Title: Arabidopsis thaliana MRPL11 (Large ribosomal subunit protein uL11m)

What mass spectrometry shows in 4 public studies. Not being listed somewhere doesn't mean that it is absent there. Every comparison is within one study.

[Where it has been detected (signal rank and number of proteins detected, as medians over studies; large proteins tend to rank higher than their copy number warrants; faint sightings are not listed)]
• seed; no. 2700 of 7800 (1 study)
• root; no. 2500 of 4800 (1 study)
• seedling; no. 3400 of 6800 (1 study)

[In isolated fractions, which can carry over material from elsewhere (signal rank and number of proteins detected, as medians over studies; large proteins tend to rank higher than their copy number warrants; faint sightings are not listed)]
• cell suspension culture, soluble fraction; no. 1800 of 6000 (1 study)